cltb (Clathrin light chain), Danio rerio

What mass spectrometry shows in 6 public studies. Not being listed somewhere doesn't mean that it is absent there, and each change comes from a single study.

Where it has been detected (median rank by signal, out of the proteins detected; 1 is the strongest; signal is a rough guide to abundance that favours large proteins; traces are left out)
  larval trunk — #1100 of 5700 (1 study)
  PAC2 cells — #1800 of 6400 (1 study)
  liver — #1900 of 5200 (1 study)
  larva — #2500 of 6000 (1 study)
  atrium — #2500 of 5300 (1 study)
  ventricle — #2400 of 5000 (1 study)
  sperm — #3300 of 4700 (1 study)

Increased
  zebrafish PAC2 embryonic cell line cultured cells | day 18 (early stationary phase) vs day 7 (mid-exponential phase) | 1.7-fold (n=3)